# rlmH (Ribosomal RNA large subunit methyltransferase H) in Pseudomonas aeruginosa

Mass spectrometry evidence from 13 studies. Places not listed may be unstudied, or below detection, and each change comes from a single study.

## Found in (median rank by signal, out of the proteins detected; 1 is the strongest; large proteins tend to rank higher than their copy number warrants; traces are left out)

- cultured cells (Pseudomonas aeruginosa with Pseudomonas phage phiKZ)	rank 1600 of 3300 (1 study)
- cultured cells	rank 1700 of 2900 (12 studies, middle half 1400 to 1800)

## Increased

- Pseudomonas aeruginosa cultured in LB medium to early stationary phase | oxaborole-resistant mutant 10 vs wild type | 1.9× (n=4)
- Pseudomonas aeruginosa cultured in LB medium to early stationary phase | oxaborole-resistant mutant 11 vs wild type | 1.5× (n=4)
- Pseudomonas aeruginosa UCBPP-PA14 cells in MOPS minimal medium | nutrient-replete growth vs 48 h nitrogen starvation | 1.6× (n=4)

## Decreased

- Pseudomonas aeruginosa clinical isolate LESB58 grown in cation-adjusted Mueller-Hinton broth | carbenicillin (4 h) vs untreated 4 h control | 1.7× (n=4)
- Pseudomonas aeruginosa PA14 liquid cultures | 10 h vs 1 h of growth | 1.6× (n=4)